**Uncharacterized protein (MYL12B) in Canis lupus**

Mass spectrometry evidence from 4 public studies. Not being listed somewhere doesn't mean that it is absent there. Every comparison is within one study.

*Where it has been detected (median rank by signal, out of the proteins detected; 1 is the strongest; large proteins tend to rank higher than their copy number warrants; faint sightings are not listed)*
* mammary tumor — #100 of 2000 (1 study)
* mammary gland stroma — #63 of 160 (1 study)

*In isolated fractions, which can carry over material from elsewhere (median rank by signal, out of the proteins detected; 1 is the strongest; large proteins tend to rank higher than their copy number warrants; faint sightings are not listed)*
* distal colon, mucus — #120 of 3600 (1 study)
* jejunum, mucus — #130 of 3500 (1 study)
* duodenum, mucus — #130 of 3300 (1 study)
* proximal colon, mucus — #140 of 3200 (1 study)
* ileum, mucus — #140 of 3100 (1 study)
* cecum, mucus — #150 of 2700 (1 study)

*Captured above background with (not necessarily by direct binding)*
* streptavidin pull-downs of APEX2 proximity-labelled proteins from MDCK-II cells | Pals1-APEX2-EGFP with H2O2 (0 min) vs no-peroxide control | quantified only in Pals1 0 min (n=3)